NADH dehydrogenase [ubiquinone] 1 alpha subcomplex subunit 13 (LOC_Os03g09210) in Oryza sativa

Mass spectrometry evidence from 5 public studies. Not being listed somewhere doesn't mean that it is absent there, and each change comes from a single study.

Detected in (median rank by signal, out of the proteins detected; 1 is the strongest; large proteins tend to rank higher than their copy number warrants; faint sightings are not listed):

  anther; rank 530 of 1700 (1 study)
  leaf; rank 750 of 2200 (2 studies, 300 to 1200)
  shoot (Oryza sativa with Rhizoctonia solani); rank 1500 of 4300 (1 study)
  shoot; rank 1500 of 4300 (1 study)
  seedling; rank 2100 of 4200 (1 study)

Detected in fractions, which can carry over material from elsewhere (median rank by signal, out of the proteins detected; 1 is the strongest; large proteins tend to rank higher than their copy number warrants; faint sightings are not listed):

  shoot, extracellular vesicles (Oryza sativa with Rhizoctonia solani); rank 790 of 3300 (1 study)
  shoot, extracellular vesicles; rank 980 of 3900 (1 study)

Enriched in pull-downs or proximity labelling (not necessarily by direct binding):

  pull-downs from native extracts of 2-week-old rice seedlings; pull-down from GPX1-overexpressing line vs wild type: 3.7-fold (n=3)